Danio rerio rps27l – 40S ribosomal protein S27

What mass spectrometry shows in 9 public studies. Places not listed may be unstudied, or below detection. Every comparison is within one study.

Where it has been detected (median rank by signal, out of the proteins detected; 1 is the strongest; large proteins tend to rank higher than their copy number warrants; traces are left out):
  embryo  rank 270 of 7700 (1 study)
  PAC2 cells  rank 470 of 6400 (1 study)
  liver  rank 380 of 3000 (2 studies, 270 to 480)
  atrium  rank 1700 of 5300 (1 study)
  ventricle  rank 1600 of 5000 (1 study)
  larva  rank 1700 of 3700 (2 studies, 580 to 2800)
  larval trunk  rank 2500 of 5700 (1 study)

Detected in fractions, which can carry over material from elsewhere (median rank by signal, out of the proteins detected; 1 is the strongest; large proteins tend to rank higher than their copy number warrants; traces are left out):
  lens, cortex  rank 200 of 1600 (1 study)
  lens, nucleus  rank 240 of 1500 (1 study)